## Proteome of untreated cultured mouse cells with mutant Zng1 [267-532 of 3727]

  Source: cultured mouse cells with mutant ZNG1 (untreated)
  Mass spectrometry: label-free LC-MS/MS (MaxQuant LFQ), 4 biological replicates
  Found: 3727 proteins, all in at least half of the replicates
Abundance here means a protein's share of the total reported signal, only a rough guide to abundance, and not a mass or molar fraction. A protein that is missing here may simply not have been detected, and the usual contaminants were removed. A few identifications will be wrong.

Rpl39 (Large ribosomal subunit protein eL39): 0.075%; St13 (Hsc70-interacting protein): 0.075%; Sfpq (Splicing factor, proline- and glutamine-rich): 0.075%; Shmt2 (Serine hydroxymethyltransferase, mitochondrial): 0.074%; Eif3m (Eukaryotic translation initiation factor 3 subunit M): 0.074%; Psmc3 (26S proteasome regulatory subunit 6A): 0.073%; Vars1 (Valine--tRNA ligase): 0.073%; Nasp (Nuclear autoantigenic sperm protein): 0.073%; Vdac2 (Non-selective voltage-gated ion channel VDAC2): 0.073%; Pcbp2 (Poly(rC)-binding protein 2): 0.072%; Krt19 (Keratin, type I cytoskeletal 19): 0.072%; Gart (Trifunctional purine biosynthetic protein adenosine-3): 0.072%; Aars1 (Alanine--tRNA ligase, cytoplasmic): 0.072%; Ctnnb1 (Catenin beta-1): 0.072%; Vcl (Vinculin): 0.071%; Acly (ATP-citrate synthase): 0.071%.
Cad (Multifunctional protein CAD): 0.071%; Tuba4a (Tubulin alpha-4A chain): 0.07%; Hdgf (Hepatoma-derived growth factor): 0.07%; Flnb (Filamin-B): 0.07%; Idi1 (Isopentenyl-diphosphate Delta-isomerase 1): 0.07%; Fau (Ubiquitin-like FUBI-ribosomal protein eS30 fusion protein): 0.069%; Hnrnpa3 (Heterogeneous nuclear ribonucleoprotein A3): 0.068%; Golga2 (Golgin subfamily A member 2): 0.068%; Prpf19 (Pre-mRNA-processing factor 19): 0.068%; Ranbp1 (Ran-specific GTPase-activating protein): 0.068%; Npm3 (Nucleoplasmin-3): 0.068%; Hspa1b/Hspa1a (Heat shock 70 kDa protein 1B): 0.067%; H3c2/H3c1 (Histone H3.2): 0.067%; Aco2 (Aconitate hydratase, mitochondrial): 0.067%; U2af1/U2af1l4 (Splicing factor U2AF 35 kDa subunit): 0.067%; Taldo1 (Transaldolase): 0.066%.
Plec (Plectin): 0.066%; Psmd2 (26S proteasome non-ATPase regulatory subunit 2): 0.066%; Afg2a (ATPase family gene 2 protein homolog A): 0.066%; Rab11b (Ras-related protein Rab-11B): 0.066%; Prdx5 (Peroxiredoxin-5, mitochondrial): 0.066%; Prom1 (Prominin-1): 0.065%; Tmpo (Lamina-associated polypeptide 2, isoforms alpha/zeta): 0.065%; Rtn4 (Reticulon-4): 0.065%; Iqgap1 (Ras GTPase-activating-like protein IQGAP1): 0.065%; Atp1a1 (Sodium/potassium-transporting ATPase subunit alpha-1): 0.065%; Tars1 (Threonine--tRNA ligase 1, cytoplasmic): 0.065%; Vdac3 (Non-selective voltage-gated ion channel VDAC3): 0.065%; Ruvbl1 (RuvB-like 1): 0.064%; Ube2d3 (Ubiquitin-conjugating enzyme E2 D3): 0.063%; Ube2l3 (Ubiquitin-conjugating enzyme E2 L3): 0.063%; Nars1 (Asparagine--tRNA ligase, cytoplasmic): 0.063%.
Ezr (Ezrin): 0.063%; Psma7 (Proteasome subunit alpha type-7): 0.062%; Hmgb2 (High mobility group protein B2): 0.062%; U2af2 (Splicing factor U2AF 65 kDa subunit): 0.062%; Rhoa (Transforming protein RhoA): 0.062%; Park7 (Parkinson disease protein 7 homolog): 0.062%; Psma6 (Proteasome subunit alpha type-6): 0.062%; Cox4i1 (Cytochrome c oxidase subunit 4 isoform 1, mitochondrial): 0.062%; Anp32e (Acidic leucine-rich nuclear phosphoprotein 32 family member E): 0.062%; Aprt (Adenine phosphoribosyltransferase): 0.061%; Eif2s1 (Eukaryotic translation initiation factor 2 subunit 1): 0.061%; Eif6 (Eukaryotic translation initiation factor 6): 0.061%; Bcat1 (Branched-chain-amino-acid aminotransferase, cytosolic): 0.061%; Nmt1 (Glycylpeptide N-tetradecanoyltransferase 1): 0.061%; Xpo1 (Exportin-1): 0.061%; Psmc1 (26S proteasome regulatory subunit 4): 0.061%.
Cd63 (CD63 antigen): 0.061%; Psmc4 (26S proteasome regulatory subunit 6B): 0.061%; Fus (RNA-binding protein FUS): 0.06%; Ehd1 (EH domain-containing protein 1): 0.06%; Ola1 (Obg-like ATPase 1): 0.06%; Psmd13 (26S proteasome non-ATPase regulatory subunit 13): 0.06%; Gm20431 (Predicted gene 20431): 0.06%; Rpl29 (Large ribosomal subunit protein eL29): 0.06%; Trim28 (Transcription intermediary factor 1-beta): 0.059%; Ywhag (14-3-3 protein gamma): 0.059%; Srsf5 (Serine/arginine-rich splicing factor 5): 0.059%; Umps (Uridine 5'-monophosphate synthase): 0.059%; Adh5 (Alcohol dehydrogenase class-3): 0.059%; Cdc42 (Cell division control protein 42 homolog): 0.059%; Nsdhl (Sterol-4-alpha-carboxylate 3-dehydrogenase, decarboxylating): 0.058%; Psmb6 (Proteasome subunit beta type-6): 0.058%.
Eif2s2 (Eukaryotic translation initiation factor 2 subunit 2): 0.058%; Cyb5r3 (NADH-cytochrome b5 reductase 3): 0.058%; Psma4 (Proteasome subunit alpha type-4): 0.057%; Rab7a (Ras-related protein Rab-7a): 0.057%; Tubb6 (Tubulin beta-6 chain): 0.057%; Tufm (Elongation factor Tu, mitochondrial): 0.057%; Sdha (Succinate dehydrogenase [ubiquinone] flavoprotein subunit, mitochondrial): 0.057%; Rnh1 (Ribonuclease inhibitor): 0.056%; Rps29 (Small ribosomal subunit protein uS14): 0.055%; Pmpca (Mitochondrial-processing peptidase subunit alpha): 0.055%; Phb1 (Prohibitin 1): 0.054%; Hmgcs1 (Hydroxymethylglutaryl-CoA synthase, cytoplasmic): 0.054%; Acsl4 (Long-chain-fatty-acid--CoA ligase 4): 0.054%; Eif3g (Eukaryotic translation initiation factor 3 subunit G): 0.054%; Psmb4 (Proteasome subunit beta type-4): 0.054%; Psat1 (Phosphoserine aminotransferase): 0.054%.
Dut (Deoxyuridine 5'-triphosphate nucleotidohydrolase): 0.054%; Ctps1 (CTP synthase 1): 0.053%; Mapre1 (Microtubule-associated protein RP/EB family member 1): 0.053%; Cnn3 (Calponin-3): 0.053%; Snrpd2 (Small nuclear ribonucleoprotein Sm D2): 0.053%; Eif3c (Eukaryotic translation initiation factor 3 subunit C): 0.053%; Adsl (Adenylosuccinate lyase): 0.053%; Tpd52l2 (Tumor protein D54): 0.053%; Ap2b1 (AP-2 complex subunit beta): 0.053%; Ube2n (Ubiquitin-conjugating enzyme E2 N): 0.053%; Atox1 (Copper transport protein ATOX1): 0.053%; Eif4a3 (Eukaryotic initiation factor 4A-III): 0.053%; Ppp1cb (Serine/threonine-protein phosphatase PP1-beta catalytic subunit): 0.053%; Ctnna1 (Catenin alpha-1): 0.052%; Lap3 (Cytosol aminopeptidase): 0.052%; Csnk2a1 (Casein kinase II subunit alpha): 0.052%.
Fkbp4 (Peptidyl-prolyl cis-trans isomerase FKBP4): 0.052%; Atp5po (ATP synthase peripheral stalk subunit OSCP, mitochondrial): 0.052%; Cdc37 (Hsp90 co-chaperone Cdc37): 0.052%; Mdh1 (Malate dehydrogenase, cytoplasmic): 0.051%; Psma1 (Proteasome subunit alpha type-1): 0.051%; G6pdx (Glucose-6-phosphate 1-dehydrogenase X): 0.051%; Cops5 (COP9 signalosome complex subunit 5): 0.051%; Rpl37a (Large ribosomal subunit protein eL43): 0.051%; Gsn (Gelsolin): 0.051%; Nono (Non-POU domain-containing octamer-binding protein): 0.051%; Nup98 (Nuclear pore complex protein Nup98-Nup96): 0.05%; Snrpd1 (Small nuclear ribonucleoprotein Sm D1): 0.05%; Prmt1 (Protein arginine N-methyltransferase 1): 0.05%; Rars1 (Arginine--tRNA ligase, cytoplasmic): 0.05%; Nme1 (Nucleoside diphosphate kinase A): 0.05%; Itgb1 (Integrin beta-1): 0.05%.
Rbbp4 (Histone-binding protein RBBP4): 0.05%; Cbx3 (Chromobox protein homolog 3): 0.05%; Idh2 (Isocitrate dehydrogenase [NADP], mitochondrial): 0.05%; Tpd52 (Tumor protein D52): 0.049%; Psmc2 (26S proteasome regulatory subunit 7): 0.049%; Sub1 (Activated RNA polymerase II transcriptional coactivator p15): 0.049%; Ddost (Dolichyl-diphosphooligosaccharide--protein glycosyltransferase 48 kDa subunit): 0.049%; Apex1 (DNA repair nuclease/redox regulator APEX1): 0.049%; Wdr1 (WD repeat-containing protein 1): 0.049%; Psmd1 (26S proteasome non-ATPase regulatory subunit 1): 0.049%; Mcm5 (DNA replication licensing factor MCM5): 0.048%; Ldhb (L-lactate dehydrogenase B chain): 0.048%; Hsph1 (Heat shock protein 105 kDa): 0.048%; Paics (Bifunctional phosphoribosylaminoimidazole carboxylase/phosphoribosylaminoimidazole succinocarboxamide synthetase): 0.048%; Mtap (S-methyl-5'-thioadenosine phosphorylase): 0.048%; Psme3 (Proteasome activator complex subunit 3): 0.048%.
Ssb (Lupus La protein homolog): 0.048%; Eif3d (Eukaryotic translation initiation factor 3 subunit D): 0.047%; Txndc5 (Thioredoxin domain-containing protein 5): 0.047%; Eif3i (Eukaryotic translation initiation factor 3 subunit I): 0.047%; Etf1 (Eukaryotic peptide chain release factor subunit 1): 0.047%; Septin2 (Septin-2): 0.047%; Psmd14 (26S proteasome non-ATPase regulatory subunit 14): 0.047%; Ppp2cb (Serine/threonine-protein phosphatase 2A catalytic subunit beta isoform): 0.047%; Mroh1 (Maestro heat-like repeat-containing protein family member 1): 0.046%, found in 3 of 4; Snrpd3 (Small nuclear ribonucleoprotein Sm D3): 0.046%; Flnc (Filamin-C): 0.046%; Prep (Prolyl endopeptidase): 0.046%; Pdlim1 (PDZ and LIM domain protein 1): 0.046%; Atxn10 (Ataxin-10): 0.046%; Atp5mg (ATP synthase F(0) complex subunit g, mitochondrial): 0.046%; Ddx1 (ATP-dependent RNA helicase DDX1): 0.046%.
Ugdh (UDP-glucose 6-dehydrogenase): 0.045%; Ptrh2 (Peptidyl-tRNA hydrolase 2, mitochondrial): 0.045%; Lmna (Prelamin-A/C): 0.045%; Rangap1 (Ran GTPase-activating protein 1): 0.045%; Psmd3 (26S proteasome non-ATPase regulatory subunit 3): 0.045%; Idh3a (Isocitrate dehydrogenase [NAD] subunit alpha, mitochondrial): 0.045%; Dars1 (Aspartate--tRNA ligase, cytoplasmic): 0.045%; Adss2 (Adenylosuccinate synthetase isozyme 2): 0.044%; Tardbp (TAR DNA-binding protein 43): 0.044%; Hsd17b10 (3-hydroxyacyl-CoA dehydrogenase type-2): 0.044%; Erh (Enhancer of rudimentary homolog): 0.044%; Rab1b (Ras-related protein Rab-1B): 0.044%; Khsrp (Far upstream element-binding protein 2): 0.044%; Wars1 (Tryptophan--tRNA ligase, cytoplasmic): 0.043%; Sec13 (Protein SEC13 homolog): 0.043%; Snrpe (Small nuclear ribonucleoprotein E): 0.043%.
Puf60 (Poly(U)-binding-splicing factor PUF60): 0.043%; Rpl22l1 (Ribosomal protein eL22-like 1): 0.043%; Glod4 (Glyoxalase domain-containing protein 4): 0.043%; Khdrbs1 (KH domain-containing, RNA-binding, signal transduction-associated protein 1): 0.043%; Uqcrc1 (Cytochrome b-c1 complex subunit 1, mitochondrial): 0.043%; Atp5pd (ATP synthase peripheral stalk subunit d, mitochondrial): 0.043%; Psmc5 (26S proteasome regulatory subunit 8): 0.043%; Prmt5 (Protein arginine N-methyltransferase 5): 0.043%; H1-2 (Histone H1.2): 0.043%; Ndrg1 (Protein NDRG1): 0.042%; Gspt1 (Eukaryotic peptide chain release factor GTP-binding subunit ERF3A): 0.042%; Eps8l2 (Epidermal growth factor receptor kinase substrate 8-like protein 2): 0.042%; Itga3 (Integrin alpha-3): 0.042%; Dhx9 (ATP-dependent RNA helicase A): 0.042%; Hdlbp (Vigilin): 0.042%; Ddx21 (Nucleolar RNA helicase 2): 0.042%.
Psmb5 (Proteasome subunit beta type-5): 0.042%; Psmd4 (26S proteasome non-ATPase regulatory subunit 4): 0.042%; Psmb3 (Proteasome subunit beta type-3): 0.042%; Psmb2 (Proteasome subunit beta type-2): 0.042%; Anxa4 (Annexin A4): 0.042%; Vat1 (Synaptic vesicle membrane protein VAT-1 homolog): 0.042%; Eprs1 (Bifunctional glutamate/proline--tRNA ligase): 0.042%; Aimp2 (Aminoacyl tRNA synthase complex-interacting multifunctional protein 2): 0.042%; Shmt1 (Serine hydroxymethyltransferase, cytosolic): 0.042%; Gcn1 (Stalled ribosome sensor GCN1): 0.042%; Actr1a (Alpha-centractin): 0.042%; Rpn1 (Dolichyl-diphosphooligosaccharide--protein glycosyltransferase subunit 1): 0.042%; Ppa1 (Inorganic pyrophosphatase): 0.042%; Hnrnpl (Heterogeneous nuclear ribonucleoprotein L): 0.042%; Rac1/Rac2 (Ras-related C3 botulinum toxin substrate 1): 0.042%; Uchl5 (Ubiquitin carboxyl-terminal hydrolase isozyme L5): 0.041%.
Pck2 (Phosphoenolpyruvate carboxykinase [GTP], mitochondrial): 0.041%; Eif3f (Eukaryotic translation initiation factor 3 subunit F): 0.041%; Cyc1 (Cytochrome c1, heme protein, mitochondrial): 0.041%; Cdk1 (Cyclin-dependent kinase 1): 0.041%; Matr3 (Matrin-3): 0.041%; Ogdh (2-oxoglutarate dehydrogenase complex component E1): 0.041%; Nt5c2 (Cytosolic purine 5'-nucleotidase): 0.041%; Abcf2 (ATP-binding cassette sub-family F member 2): 0.041%; Otub1 (Ubiquitin thioesterase OTUB1): 0.041%; Nsfl1c (NSFL1 cofactor p47): 0.041%; Dync1h1 (Cytoplasmic dynein 1 heavy chain 1): 0.04%; Tnpo1 (Transportin-1): 0.04%; Eif4g1 (Eukaryotic translation initiation factor 4 gamma 1): 0.04%; Rtcb (RNA-splicing ligase RtcB homolog): 0.04%; Cacybp (Calcyclin-binding protein): 0.04%; Psma3 (Proteasome subunit alpha type-3): 0.04%.
Mcm7 (DNA replication licensing factor MCM7): 0.04%; Hyou1 (Hypoxia up-regulated protein 1): 0.04%; Pfkl (ATP-dependent 6-phosphofructokinase, liver type): 0.039%; Rpl38 (Large ribosomal subunit protein eL38): 0.039%; Caprin1 (Caprin-1): 0.039%; Chmp4b (Charged multivesicular body protein 4b): 0.039%; Gnb2 (Guanine nucleotide-binding protein G(I)/G(S)/G(T) subunit beta-2): 0.039%; Anp32a (Acidic leucine-rich nuclear phosphoprotein 32 family member A): 0.039%; Tomm40 (Mitochondrial import receptor subunit TOM40 homolog): 0.039%; Cpne1 (Copine-1): 0.039%; Eif3k (Eukaryotic translation initiation factor 3 subunit K): 0.039%; Rrbp1 (Ribosome-binding protein 1): 0.039%; Ubap2 (Ubiquitin-associated protein 2): 0.038%; Etfa (Electron transfer flavoprotein subunit alpha, mitochondrial): 0.038%; Srsf1 (Serine/arginine-rich splicing factor 1): 0.038%; Rab5c (Ras-related protein Rab-5C): 0.038%.
Ftl1 (Ferritin light chain 1): 0.038%; Tln1 (Talin-1): 0.038%; Rpl36a (Large ribosomal subunit protein eL42): 0.038%; Myl12b/Myl9 (Myosin regulatory light chain 12B): 0.038%, found in 3 of 4; Rad23b (UV excision repair protein RAD23 homolog B): 0.038%; Tfrc (Transferrin receptor protein 1): 0.038%; Nsun2 (RNA cytosine C(5)-methyltransferase NSUN2): 0.038%; Eif3e (Eukaryotic translation initiation factor 3 subunit E): 0.038%; Capza2 (F-actin-capping protein subunit alpha-2): 0.038%; Ipo7 (Importin-7): 0.038%; Capg (Macrophage-capping protein): 0.037%; Slc38a2 (Sodium-coupled neutral amino acid symporter 2): 0.037%; Psmd6 (26S proteasome non-ATPase regulatory subunit 6): 0.037%; Ppp2r1b (Serine/threonine-protein phosphatase 2A 65 kDa regulatory subunit A beta isoform): 0.037%; Sars1 (Serine--tRNA ligase, cytoplasmic): 0.037%; Nln (Neurolysin, mitochondrial): 0.037%.
Dhfr (Dihydrofolate reductase): 0.037%; Banf1 (Barrier-to-autointegration factor): 0.037%; Strap (Serine-threonine kinase receptor-associated protein): 0.037%; Eif3h (Eukaryotic translation initiation factor 3 subunit H): 0.037%; Eftud2 (116 kDa U5 small nuclear ribonucleoprotein component): 0.037%; Cops3 (COP9 signalosome complex subunit 3): 0.037%; Nedd4 (E3 ubiquitin-protein ligase NEDD4): 0.037%; Acaa1a/Acaa1b (3-ketoacyl-CoA thiolase A, peroxisomal): 0.036%; Ostf1 (Osteoclast-stimulating factor 1): 0.036%; Mthfd1 (C-1-tetrahydrofolate synthase, cytoplasmic): 0.036%.